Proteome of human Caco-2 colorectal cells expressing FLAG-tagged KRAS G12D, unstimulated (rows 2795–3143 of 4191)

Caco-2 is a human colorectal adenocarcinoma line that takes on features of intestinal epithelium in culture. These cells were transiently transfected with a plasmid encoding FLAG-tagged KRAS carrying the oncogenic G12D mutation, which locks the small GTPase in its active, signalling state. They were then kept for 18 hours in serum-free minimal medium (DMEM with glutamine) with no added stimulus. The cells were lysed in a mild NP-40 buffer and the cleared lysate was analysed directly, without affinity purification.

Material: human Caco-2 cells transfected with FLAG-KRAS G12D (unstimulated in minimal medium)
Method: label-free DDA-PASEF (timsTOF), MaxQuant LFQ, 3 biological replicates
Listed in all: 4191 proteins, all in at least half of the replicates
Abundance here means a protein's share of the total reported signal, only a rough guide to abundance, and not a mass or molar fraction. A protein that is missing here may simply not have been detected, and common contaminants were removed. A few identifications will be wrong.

| gene name | accession | description | amount (ppm) |
| --- | --- | --- | --- |
| EXOSC3 | Q9NQT5 | Exosome complex component RRP40 | 42 |
| HNF1A | P20823 | Hepatocyte nuclear factor 1-alpha | 42 |
| WASL | O00401 | Actin nucleation-promoting factor WASL | 42 |
| NUDT15 | Q9NV35 | Nucleotide triphosphate diphosphatase NUDT15 | 42 |
| POLR1A | O95602 | DNA-directed RNA polymerase I subunit RPA1 | 42 |
| ACTBL2 | Q562R1 | Beta-actin-like protein 2 | 42 |
| MED1 | Q15648 | Mediator of RNA polymerase II transcription subunit 1 | 42 |
| TSPAN6 | O43657 | Tetraspanin-6 | 42 |
| PHYH | O14832 | Phytanoyl-CoA dioxygenase, peroxisomal | 42 |
| SNRPC | P09234 | U1 small nuclear ribonucleoprotein C | 42 |
| NLE1 | Q9NVX2 | Notchless protein homolog 1 | 42 |
| BCKDHB | P21953 | 2-oxoisovalerate dehydrogenase subunit beta, mitochondrial | 41 |
| WIPI2 | Q9Y4P8 | WD repeat domain phosphoinositide-interacting protein 2 | 41 |
| RAB5B | P61020 | Ras-related protein Rab-5B | 41 |
| MTOR | P42345 | Serine/threonine-protein kinase mTOR | 41 |
| PIK3C2A | O00443 | Phosphatidylinositol 4-phosphate 3-kinase C2 domain-containing subunit alpha | 41 |
| KIF15 | Q9NS87 | Kinesin-like protein KIF15 | 41 |
| ORC3 | Q9UBD5 | Origin recognition complex subunit 3 | 41 |
| POLR1E | Q9GZS1 | DNA-directed RNA polymerase I subunit RPA49 | 41 |
| DDX41 | Q9UJV9 | Probable ATP-dependent RNA helicase DDX41 | 41 |
| EARS2 | Q5JPH6 | Nondiscriminating glutamyl-tRNA synthetase EARS2, mitochondrial | 41 |
| ATP6V1C1 | P21283 | V-type proton ATPase subunit C 1 | 41 |
| DDX52 | Q9Y2R4 | Probable ATP-dependent RNA helicase DDX52 | 41 |
| STAG2 | Q8N3U4 | Cohesin subunit SA-2 | 41 |
| FAM76B | Q5HYJ3 | Protein FAM76B | 41 |
| SPNS1 | Q9H2V7 | Protein spinster homolog 1 | 41 |
| SLC35A4 | L0R6Q1 | SLC35A4 upstream open reading frame protein | 41 |
| PNPLA6 | Q8IY17 | Patatin-like phospholipase domain-containing protein 6 | 41 |
| GMFB | P60983 | Glia maturation factor beta | 41 |
| SNAPIN | O95295 | SNARE-associated protein Snapin | 41 |
| ANLN | Q9NQW6 | Anillin | 41 |
| LIMS1/LIMS2 | P48059 | LIM and senescent cell antigen-like-containing domain protein 1 | 41 |
| CRLF3 | Q8IUI8 | Cytokine receptor-like factor 3 | 41 |
| CSNK1D/CSNK1E | P48730 | Casein kinase I isoform delta | 41 |
| HEATR1 | Q9H583 | HEAT repeat-containing protein 1 | 41 |
| DDX19B | Q9UMR2 | ATP-dependent RNA helicase DDX19B | 41 |
| WDR18 | Q9BV38 | WD repeat-containing protein 18 | 40 |
| SMPD4 | Q9NXE4 | Sphingomyelin phosphodiesterase 4 | 40 |
| CIAO2B | Q9Y3D0 | Cytosolic iron-sulfur assembly component 2B | 40 |
| CDK9 | P50750 | Cyclin-dependent kinase 9 | 40 |
| CYP20A1 | Q6UW02 | Cytochrome P450 20A1 | 40 |
| VCPIP1 | Q96JH7 | Deubiquitinating protein VCPIP1 | 40 |
| GOLGA3 | Q08378 | Golgin subfamily A member 3 | 40 |
| MTPAP | Q9NVV4 | Poly(A) RNA polymerase, mitochondrial | 40 |
| OXSM | Q9NWU1 | 3-oxoacyl-[acyl-carrier-protein] synthase, mitochondrial | 40 |
| COG2 | Q14746 | Conserved oligomeric Golgi complex subunit 2 | 40 |
| CMTR1 | Q8N1G2 | Cap-specific mRNA (nucleoside-2'-O-)-methyltransferase 1 | 40 |
| NUMA1 | Q14980 | Nuclear mitotic apparatus protein 1 | 40 |
| RAB8B | Q92930 | Ras-related protein Rab-8B | 40 |
| PLEK2 | Q9NYT0 | Pleckstrin-2 | 40 |
| RNF214 | Q8ND24 | RING finger protein 214 | 40 |
| PCF11 | O94913 | Pre-mRNA cleavage complex 2 protein Pcf11 | 40 |
| DOCK9 | Q9BZ29 | Dedicator of cytokinesis protein 9 | 40 |
| PLD3 | Q8IV08 | 5'-3' exonuclease PLD3 | 40 |
| ZC3HC1 | Q86WB0 | Zinc finger C3HC-type protein 1 | 40 |
| FLOT1 | O75955 | Flotillin-1 | 40 |
| FAM83D | Q9H4H8 | Protein FAM83D | 40 |
| GTF2H2C/GTF2H2 | Q6P1K8 | General transcription factor IIH subunit 2-like protein | 40 |
| PTK7 | Q13308 | Inactive tyrosine-protein kinase 7 | 40 |
| WARS2 | Q9UGM6 | Tryptophan--tRNA ligase, mitochondrial | 40 |
| RALGAPA1 | Q6GYQ0 | Ral GTPase-activating protein subunit alpha-1 | 39 |
| SNAP29 | O95721 | Synaptosomal-associated protein 29 | 39 |
| ARHGAP12 | Q8IWW6 | Rho GTPase-activating protein 12 | 39 |
| LLGL1 | Q15334 | Lethal(2) giant larvae protein homolog 1 | 39 |
| AIDA | Q96BJ3 | Axin interactor, dorsalization-associated protein | 39 |
| PM20D2 | Q8IYS1 | Xaa-Arg dipeptidase | 39 |
| CDIPT | O14735 | CDP-diacylglycerol--inositol 3-phosphatidyltransferase | 39 |
| SORBS3 | O60504 | Vinexin | 39 |
| MRPS35 | P82673 | Small ribosomal subunit protein mS35 | 39 |
| CWF19L2 | Q2TBE0 | CWF19-like protein 2 | 39 |
| TBCC | Q15814 | Tubulin-specific chaperone C | 39 |
| RRP15 | Q9Y3B9 | RRP15-like protein | 39 |
| CIAO1 | O76071 | Probable cytosolic iron-sulfur protein assembly protein CIAO1 | 39 |
| CARS2 | Q9HA77 | Probable cysteine--tRNA ligase, mitochondrial | 39 |
| BLVRA | P53004 | Biliverdin reductase A | 39 |
| TBC1D5 | Q92609 | TBC1 domain family member 5 | 39 |
| PKN2 | Q16513 | Serine/threonine-protein kinase N2 | 39 |
| WAPL | Q7Z5K2 | Wings apart-like protein homolog | 39 |
| CDC42 | P60953 | Cell division control protein 42 homolog | 39 |
| TRIP6 | Q15654 | Thyroid receptor-interacting protein 6 | 39 |
| NAA35 | Q5VZE5 | N-alpha-acetyltransferase 35, NatC auxiliary subunit | 39 |
| LMNB2 | Q03252 | Lamin-B2 | 39 |
| REEP4 | Q9H6H4 | Receptor expression-enhancing protein 4 | 39 |
| FNTA | P49354 | Protein farnesyltransferase/geranylgeranyltransferase type-1 subunit alpha | 39 |
| USP11 | P51784 | Ubiquitin carboxyl-terminal hydrolase 11 | 39 |
| NFKB2 | Q00653 | Nuclear factor NF-kappa-B p100 subunit | 39 |
| MARS2 | Q96GW9 | Methionine--tRNA ligase, mitochondrial | 39 |
| RPS6KB1 | P23443 | Ribosomal protein S6 kinase beta-1 | 39 |
| GALK2 | Q01415 | N-acetylgalactosamine kinase | 39 |
| STRN3 | Q13033 | Striatin-3 | 39 |
| PTGR2 | Q8N8N7 | Prostaglandin reductase 2 | 39 |
| HDDC2 | Q7Z4H3 | 5'-deoxynucleotidase HDDC2 | 39 |
| PPP1R8 | Q12972 | Nuclear inhibitor of protein phosphatase 1 | 39 |
| DDX24 | Q9GZR7 | ATP-dependent RNA helicase DDX24 | 39 |
| CD99 | P14209 | CD99 antigen | 39 |
| FIBP | O43427 | Acidic fibroblast growth factor intracellular-binding protein | 38 |
| ASMTL | O95671 | Probable bifunctional dTTP/UTP pyrophosphatase/methyltransferase protein | 38 |
| POLE | Q07864 | DNA polymerase epsilon catalytic subunit A | 38 |
| SNRNP27 | Q8WVK2 | U4/U6.U5 small nuclear ribonucleoprotein 27 kDa protein | 38 |
| RAD51AP1 | Q96B01 | RAD51-associated protein 1 | 38 |
| OCLN | Q16625 | Occludin | 38 |
| TMEM38B | Q9NVV0 | Trimeric intracellular cation channel type B | 38 |
| ATP5MG | O75964 | ATP synthase F(0) complex subunit g, mitochondrial | 38 |
| GTPBP10 | A4D1E9 | GTP-binding protein 10 | 38 |
| CYFIP2 | Q96F07 | Cytoplasmic FMR1-interacting protein 2 | 38 |
| THNSL1 | Q8IYQ7 | Threonine synthase-like 1 | 38 |
| TFIP11 | Q9UBB9 | Tuftelin-interacting protein 11 | 38 |
| KGD4 | P82909 | Alpha-ketoglutarate dehydrogenase component 4 | 38 |
| DEGS1 | O15121 | Sphingolipid delta(4)-desaturase DES1 | 38 |
| TBC1D9B | Q66K14 | TBC1 domain family member 9B | 38 |
| INPP1 | P49441 | Inositol polyphosphate 1-phosphatase | 38 |
| GTF2E2 | P29084 | Transcription initiation factor IIE subunit beta | 38 |
| VPS51 | Q9UID3 | Vacuolar protein sorting-associated protein 51 homolog | 38 |
| DHRSX | Q8N5I4 | Polyprenol dehydrogenase | 38 |
| PLRG1 | O43660 | Pleiotropic regulator 1 | 38 |
| ARMC8 | Q8IUR7 | Armadillo repeat-containing protein 8 | 38 |
| PTMS | P20962 | Parathymosin | 38 |
| ZRANB2 | O95218 | Zinc finger Ran-binding domain-containing protein 2 | 38 |
| IK | Q13123 | Protein Red | 38 |
| HEXA | P06865 | Beta-hexosaminidase subunit alpha | 38 |
| TBC1D13 | Q9NVG8 | TBC1 domain family member 13 | 38 |
| BCL2L13 | Q9BXK5 | Bcl-2-like protein 13 | 38 |
| SERF2 | P84101 | Small EDRK-rich factor 2 | 38 |
| ARL6IP5 | O75915 | PRA1 family protein 3 | 38 |
| CDH17 | Q12864 | Cadherin-17 | 38 |
| DCAF8 | Q5TAQ9 | DDB1- and CUL4-associated factor 8 | 38 |
| IQGAP3 | Q86VI3 | Ras GTPase-activating-like protein IQGAP3 | 38 |
| CBLC | Q9ULV8 | E3 ubiquitin-protein ligase CBL-C | 38 |
| GRK2 | P25098 | Beta-adrenergic receptor kinase 1 | 38 |
| FAF2 | Q96CS3 | FAS-associated factor 2 | 38 |
| RIPK1 | Q13546 | Receptor-interacting serine/threonine-protein kinase 1 | 38 |
| STK38 | Q15208 | Serine/threonine-protein kinase 38 | 38 |
| SULT1A4/SULT1A3 | P0DMN0 | Sulfotransferase 1A4 | 38 |
| PFDN1 | O60925 | Prefoldin subunit 1 | 38 |
| PELP1 | Q8IZL8 | Proline-, glutamic acid- and leucine-rich protein 1 | 38 |
| RANBP9 | Q96S59 | Ran-binding protein 9 | 38 |
| RALA | P11233 | Ras-related protein Ral-A | 38 |
| PSME3IP1 | Q9GZU8 | PSME3-interacting protein | 38 |
| PIGT | Q969N2 | GPI-anchor transamidase component PIGT | 37 |
| UNG | P13051 | Uracil-DNA glycosylase | 37 |
| MADD | Q8WXG6 | MAP kinase-activating death domain protein | 37 |
| SPCS3 | P61009 | Signal peptidase complex subunit 3 | 37 |
| SEC61G | P60059 | Protein transport protein Sec61 subunit gamma | 37 |
| RACGAP1 | Q9H0H5 | Rac GTPase-activating protein 1 | 37 |
| CDKN2AIPNL | Q96HQ2 | CDKN2AIP N-terminal-like protein | 37 |
| POGLUT2 | Q6UW63 | Protein O-glucosyltransferase 2 | 37 |
| SMAP1 | Q8IYB5 | Stromal membrane-associated protein 1 | 37 |
| EXOC5 | O00471 | Exocyst complex component 5 | 37 |
| SMCHD1 | A6NHR9 | Structural maintenance of chromosomes flexible hinge domain-containing protein 1 | 37 |
| PAXBP1 | Q9Y5B6 | PAX3- and PAX7-binding protein 1 | 37 |
| FLAD1 | Q8NFF5 | FAD synthase | 37 |
| ACBD6 | Q9BR61 | Acyl-CoA-binding domain-containing protein 6 | 37 |
| NQO2 | P16083 | Ribosyldihydronicotinamide dehydrogenase [quinone] | 37 |
| WDR6 | Q9NNW5 | tRNA (34-2'-O)-methyltransferase regulator WDR6 | 37 |
| SCD | O00767 | Stearoyl-CoA desaturase | 37 |
| ACAD9 | Q9H845 | Complex I assembly factor ACAD9, mitochondrial | 37 |
| TJP1 | Q07157 | Tight junction protein 1 | 37 |
| GEMIN4 | P57678 | Gem-associated protein 4 | 37 |
| NUP62 | P37198 | Nuclear pore glycoprotein p62 | 37 |
| PRPF38A | Q8NAV1 | Pre-mRNA-splicing factor 38A | 37 |
| AGPAT1 | Q99943 | 1-acyl-sn-glycerol-3-phosphate acyltransferase alpha | 37 |
| TBL1X/TBL1Y | O60907 | F-box-like/WD repeat-containing protein TBL1X | 37 |
| GXYLT1 | Q4G148 | Glucoside xylosyltransferase 1 | 37 |
| GTF3C1 | Q12789 | General transcription factor 3C polypeptide 1 | 37 |
| BICD2 | Q8TD16 | Protein bicaudal D homolog 2 | 37 |
| PIK3C3 | Q8NEB9 | Phosphatidylinositol 3-kinase catalytic subunit type 3 | 37 |
| RXRA/RXRB | P19793 | Retinoic acid receptor RXR-alpha | 37 |
| YIF1A | O95070 | Protein YIF1A | 37 |
| COMMD3 | Q9UBI1 | COMM domain-containing protein 3 | 37 |
| DHRS11 | Q6UWP2 | Dehydrogenase/reductase SDR family member 11 | 37 |
| DHX30 | Q7L2E3 | ATP-dependent RNA helicase DHX30 | 36 |
| ADPGK | Q9BRR6 | ADP-dependent glucokinase | 36 |
| QSOX2 | Q6ZRP7 | Sulfhydryl oxidase 2 | 36 |
| FBXL18 | Q96ME1 | F-box/LRR-repeat protein 18 | 36 |
| TOR1AIP2 | Q8NFQ8 | Torsin-1A-interacting protein 2 | 36 |
| CRAT | P43155 | Carnitine O-acetyltransferase | 36 |
| ANKFY1 | Q9P2R3 | Rabankyrin-5 | 36 |
| DKC1 | O60832 | H/ACA ribonucleoprotein complex subunit DKC1 | 36 |
| MLKL | Q8NB16 | Mixed lineage kinase domain-like protein | 36 |
| TARS2 | Q9BW92 | Threonine--tRNA ligase, mitochondrial | 36 |
| MRPS34 | P82930 | Small ribosomal subunit protein mS34 | 36 |
| CCZ1/CCZ1B | P86791 | Vacuolar fusion protein CCZ1 homolog | 36 |
| HAGH | Q16775 | Hydroxyacylglutathione hydrolase, mitochondrial | 36 |
| VPS33B | Q9H267 | Vacuolar protein sorting-associated protein 33B | 36 |
| UBE2D3/UBE2D2/UBE2D4/… | P61077 | Ubiquitin-conjugating enzyme E2 D3 | 36 |
| TEX264 | Q9Y6I9 | Testis-expressed protein 264 | 36 |
| RGN | Q15493 | Regucalcin | 36 |
| MIA2 | Q96PC5 | Melanoma inhibitory activity protein 2 | 36 |
| GINS2 | Q9Y248 | DNA replication complex GINS protein PSF2 | 36 |
| CCDC25 | Q86WR0 | Coiled-coil domain-containing protein 25 | 36 |
| AKAP8 | O43823 | A-kinase anchor protein 8 | 36 |
| AQR | O60306 | RNA helicase aquarius | 36 |
| UXT | Q9UBK9 | Protein UXT | 36 |
| CHD1 | O14646 | Chromodomain-helicase-DNA-binding protein 1 | 36 |
| PPIL2 | Q13356 | RING-type E3 ubiquitin-protein ligase PPIL2 | 36 |
| PPP6R1 | Q9UPN7 | Serine/threonine-protein phosphatase 6 regulatory subunit 1 | 36 |
| PLBD2 | Q8NHP8 | Putative phospholipase B-like 2 | 36 |
| RMDN1 | Q96DB5 | Regulator of microtubule dynamics protein 1 | 36 |
| SH3KBP1 | Q96B97 | SH3 domain-containing kinase-binding protein 1 | 36 |
| RICTOR | Q6R327 | Rapamycin-insensitive companion of mTOR | 36 |
| SLC12A2 | P55011 | Solute carrier family 12 member 2 | 36 |
| PUS7L | Q9H0K6 | Pseudouridylate synthase PUS7L | 36 |
| PKN1 | Q16512 | Serine/threonine-protein kinase N1 | 36 |
| HSD17B8 | Q92506 | (3R)-3-hydroxyacyl-CoA dehydrogenase | 36 |
| CDC16 | Q13042 | Cell division cycle protein 16 homolog | 36 |
| STX12 | Q86Y82 | Syntaxin-12 | 36 |
| SNX8 | Q9Y5X2 | Sorting nexin-8 | 36 |
| GPN1 | Q9HCN4 | GPN-loop GTPase 1 | 36 |
| CD46 | P15529 | Membrane cofactor protein | 36 |
| NOC4L | Q9BVI4 | Nucleolar complex protein 4 homolog | 36 |
| USP3 | Q9Y6I4 | Ubiquitin carboxyl-terminal hydrolase 3 | 36 |
| ITGA6 | P23229 | Integrin alpha-6 | 36 |
| ZNF830 | Q96NB3 | Zinc finger protein 830 | 36 |
| USP8 | P40818 | Ubiquitin carboxyl-terminal hydrolase 8 | 36 |
| NBAS | A2RRP1 | NBAS subunit of NRZ tethering complex | 36 |
| HDAC6 | Q9UBN7 | Protein deacetylase HDAC6 | 35 |
| EPN1 | Q9Y6I3 | Epsin-1 | 35 |
| SAR1B | Q9Y6B6 | Small COPII coat GTPase SAR1B | 35 |
| NUCKS1 | Q9H1E3 | Nuclear ubiquitous casein and cyclin-dependent kinase substrate 1 | 35 |
| LRRC57 | Q8N9N7 | Leucine-rich repeat-containing protein 57 | 35 |
| POLA1 | P09884 | DNA polymerase alpha catalytic subunit | 35 |
| ETNK1 | Q9HBU6 | Ethanolamine kinase 1 | 35 |
| RINT1 | Q6NUQ1 | RAD50-interacting protein 1 | 35 |
| SLC7A1 | P30825 | High affinity cationic amino acid transporter 1 | 35 |
| FUCA2 | Q9BTY2 | Plasma alpha-L-fucosidase | 35 |
| DNAJC1 | Q96KC8 | DnaJ homolog subfamily C member 1 | 35 |
| CSTF2 | P33240 | Cleavage stimulation factor subunit 2 | 35 |
| COA4 | Q9NYJ1 | Cytochrome c oxidase assembly factor 4 homolog, mitochondrial | 35 |
| VPS28 | Q9UK41 | Vacuolar protein sorting-associated protein 28 homolog | 35 |
| DPM1 | O60762 | Dolichol-phosphate mannosyltransferase subunit 1 | 35 |
| DDX50 | Q9BQ39 | ATP-dependent RNA helicase DDX50 | 35 |
| PRORP | O15091 | Mitochondrial ribonuclease P catalytic subunit | 35 |
| SCRN2 | Q96FV2 | Secernin-2 | 35 |
| SMARCB1 | Q12824 | SWI/SNF-related matrix-associated actin-dependent regulator of chromatin subfamily B member 1 | 35 |
| LBR | Q14739 | Delta(14)-sterol reductase LBR | 35 |
| NCEH1 | Q6PIU2 | Neutral cholesterol ester hydrolase 1 | 35 |
| BTAF1 | O14981 | TATA-binding protein-associated factor 172 | 35 |
| CEP43 | O95684 | Centrosomal protein 43 | 35 |
| PLA2G12B | Q9BX93 | Group XIIB secretory phospholipase A2-like protein | 35 |
| TOMM22 | Q9NS69 | Mitochondrial import receptor subunit TOM22 homolog | 35 |
| DHTKD1 | Q96HY7 | 2-oxoadipate dehydrogenase complex component E1 | 35 |
| RPS6KB2 | Q9UBS0 | Ribosomal protein S6 kinase beta-2 | 35 |
| FABP5 | Q01469 | Fatty acid-binding protein 5 | 35 |
| ERG28 | Q9UKR5 | Ergosterol biosynthetic protein 28 homolog | 35 |
| LGALSL | Q3ZCW2 | Galectin-related protein | 35 |
| RSBN1L | Q6PCB5 | Lysine-specific demethylase RSBN1L | 35 |
| TPMT | P51580 | Thiopurine S-methyltransferase | 35 |
| CCDC12 | Q8WUD4 | Coiled-coil domain-containing protein 12 | 35 |
| ODR4 | Q5SWX8 | Protein odr-4 homolog | 35 |
| PDCL3 | Q9H2J4 | Phosducin-like protein 3 | 35 |
| SLC5A6 | Q9Y289 | Sodium-dependent multivitamin transporter | 35 |
| PPP4R1 | Q8TF05 | Serine/threonine-protein phosphatase 4 regulatory subunit 1 | 35 |
| OPTN | Q96CV9 | Optineurin | 35 |
| UGT1A6 | P19224 | UDP-glucuronosyltransferase 1A6 | 34 |
| FAM91A1 | Q658Y4 | Protein FAM91A1 | 34 |
| BRAT1 | Q6PJG6 | Integrator complex assembly factor BRAT1 | 34 |
| PHACTR4 | Q8IZ21 | Phosphatase and actin regulator 4 | 34 |
| BCAM | P50895 | Basal cell adhesion molecule | 34 |
| PFKFB3 | Q16875 | 6-phosphofructo-2-kinase/fructose-2,6-bisphosphatase 3 | 34 |
| LMAN2L | Q9H0V9 | VIP36-like protein | 34 |
| SH3GLB2 | Q9NR46 | Endophilin-B2 | 34 |
| CCDC97 | Q96F63 | Coiled-coil domain-containing protein 97 | 34 |
| THOC5 | Q13769 | THO complex subunit 5 | 34 |
| PACS1 | Q6VY07 | Phosphofurin acidic cluster sorting protein 1 | 34 |
| MLYCD | O95822 | Malonyl-CoA decarboxylase, mitochondrial | 34 |
| ARID3B | Q8IVW6 | AT-rich interactive domain-containing protein 3B | 34 |
| NEMF | O60524 | Ribosome quality control complex subunit NEMF | 34 |
| OXCT1 | P55809 | Succinyl-CoA:3-ketoacid coenzyme A transferase 1, mitochondrial | 34 |
| WAC | Q9BTA9 | WW domain-containing adapter protein with coiled-coil | 34 |
| SCARB1 | Q8WTV0 | Scavenger receptor class B member 1 | 34 |
| ARHGAP26 | Q9UNA1 | Rho GTPase-activating protein 26 | 34 |
| NAXD | Q8IW45 | ATP-dependent (S)-NAD(P)H-hydrate dehydratase | 34 |
| INTS14 | Q96SY0 | Integrator complex subunit 14 | 34 |
| NUCB2 | P80303 | Nucleobindin-2 | 34 |
| RB1 | P06400 | Retinoblastoma-associated protein | 34 |
| MMGT1 | Q8N4V1 | ER membrane protein complex subunit 5 | 34 |
| NUP210 | Q8TEM1 | Nuclear pore membrane glycoprotein 210 | 34 |
| PIP5K1A | Q99755 | Phosphatidylinositol 4-phosphate 5-kinase type-1 alpha | 34 |
| DPH1 | Q9BZG8 | 2-(3-amino-3-carboxypropyl)histidine synthase subunit 1 | 34 |
| CZIB | Q9NWV4 | CXXC motif containing zinc binding protein | 34 |
| CREBBP | Q92793 | CREB-binding protein | 34 |
| HMOX1 | P09601 | Heme oxygenase 1 | 34 |
| NOP16 | Q9Y3C1 | Nucleolar protein 16 | 34 |
| COQ6 | Q9Y2Z9 | Ubiquinone biosynthesis monooxygenase COQ6, mitochondrial | 34 |
| THG1L | Q9NWX6 | Probable tRNA(His) guanylyltransferase | 34 |
| GCHFR | P30047 | GTP cyclohydrolase 1 feedback regulatory protein | 34 |
| SEPTIN8 | Q92599 | Septin-8 | 34 |
| TDP2 | O95551 | Tyrosyl-DNA phosphodiesterase 2 | 34 |
| NOP56 | O00567 | Nucleolar protein 56 | 34 |
| ZFYVE16 | Q7Z3T8 | Zinc finger FYVE domain-containing protein 16 | 34 |
| UBQLN2 | Q9UHD9 | Ubiquilin-2 | 34 |
| MRPS23 | Q9Y3D9 | Small ribosomal subunit protein mS23 | 34 |
| OGDH | Q02218 | 2-oxoglutarate dehydrogenase complex component E1 | 33 |
| MTA1 | Q13330 | Metastasis-associated protein MTA1 | 33 |
| TOM1 | O60784 | Target of Myb1 membrane trafficking protein | 33 |
| CIP2A | Q8TCG1 | Protein CIP2A | 33 |
| TMA16 | Q96EY4 | Translation machinery-associated protein 16 | 33 |
| RBIS | Q8N0T1 | Ribosomal biogenesis factor | 33 |
| ELP3 | Q9H9T3 | Elongator complex protein 3 | 33 |
| TRIM27 | P14373 | Zinc finger protein RFP | 33 |
| ARHGEF2 | Q92974 | Rho guanine nucleotide exchange factor 2 | 33 |
| EPB41 | P11171 | Protein 4.1 | 33 |
| VPS11 | Q9H270 | Vacuolar protein sorting-associated protein 11 homolog | 33 |
| MED27 | Q6P2C8 | Mediator of RNA polymerase II transcription subunit 27 | 33 |
| TNPO2 | O14787 | Transportin-2 | 33 |
| CFAP20 | Q9Y6A4 | Cilia- and flagella-associated protein 20 | 33 |
| PRPF3 | O43395 | U4/U6 small nuclear ribonucleoprotein Prp3 | 33 |
| ZNG1B | Q8IUF1 | Zinc-regulated GTPase metalloprotein activator 1B | 33 |
| ATP5PB | P24539 | ATP synthase peripheral stalk subunit b, mitochondrial | 33 |
| MRPL1 | Q9BYD6 | Large ribosomal subunit protein uL1m | 33 |
| POMP | Q9Y244 | Proteasome maturation protein | 33 |
| ACAD8 | Q9UKU7 | Isobutyryl-CoA dehydrogenase, mitochondrial | 33 |
| TAX1BP3 | O14907 | Tax1-binding protein 3 | 33 |
| ITGA2 | P17301 | Integrin alpha-2 | 33 |
| MNX1 | P50219 | Motor neuron and pancreas homeobox protein 1 | 33 |
| STAMBP | O95630 | STAM-binding protein | 33 |
| ABR | Q12979 | Active breakpoint cluster region-related protein | 33 |
| RAB11FIP4 | Q86YS3 | Rab11 family-interacting protein 4 | 33 |
| CDC27 | P30260 | Cell division cycle protein 27 homolog | 33 |
| STX3 | Q13277 | Syntaxin-3 | 33 |
| FANCD2 | Q9BXW9 | Fanconi anemia group D2 protein | 33 |
| SPG21 | Q9NZD8 | Maspardin | 33 |
| SNAP23 | O00161 | Synaptosomal-associated protein 23 | 33 |
| AGO2 | Q9UKV8 | Protein argonaute-2 | 33 |
| CIT | O14578 | Citron Rho-interacting kinase | 33 |
| TVP23C/TVP23B | Q96ET8 | Golgi apparatus membrane protein TVP23 homolog C | 33 |
| MPG | P29372 | DNA-3-methyladenine glycosylase | 33 |
| TRAPPC1 | Q9Y5R8 | Trafficking protein particle complex subunit 1 | 33 |
| SPOUT1 | Q5T280 | 28S rRNA (uridine-N(3))-methyltransferase | 33 |
| TMTC3 | Q6ZXV5 | Protein O-mannosyl-transferase TMTC3 | 33 |
| BOD1L1 | Q8NFC6 | Biorientation of chromosomes in cell division protein 1-like 1 | 33 |
| XRCC4 | Q13426 | DNA repair protein XRCC4 | 33 |
| METTL15 | A6NJ78 | 12S rRNA N(4)-cytidine methyltransferase METTL15 | 33 |
| SLC46A1 | Q96NT5 | Proton-coupled folate transporter | 33 |
| ARHGEF12 | Q9NZN5 | Rho guanine nucleotide exchange factor 12 | 32 |
| ARGLU1 | Q9NWB6 | Arginine and glutamate-rich protein 1 | 32 |
| MAPK8/MAPK10 | P45983 | Mitogen-activated protein kinase 8 | 32 |
| P3H1 | Q32P28 | Prolyl 3-hydroxylase 1 | 32 |
| COBLL1 | Q53SF7 | Cordon-bleu protein-like 1 | 32 |
| TMEM161A | Q9NX61 | Transmembrane protein 161A | 32 |
| PPP1R13L | Q8WUF5 | RelA-associated inhibitor | 32 |
| AAGAB | Q6PD74 | Alpha- and gamma-adaptin-binding protein p34 | 32 |
| MED16 | Q9Y2X0 | Mediator of RNA polymerase II transcription subunit 16 | 32 |
| MPHOSPH10 | O00566 | U3 small nucleolar ribonucleoprotein protein MPP10 | 32 |
| LMF2 | Q9BU23 | Lipase maturation factor 2 | 32 |
| ARL15 | Q9NXU5 | ADP-ribosylation factor-like protein 15 | 32 |
| SPDL1 | Q96EA4 | Protein Spindly | 32 |
| PDXP | Q96GD0 | Chronophin | 32 |
| STX6 | O43752 | Syntaxin-6 | 32 |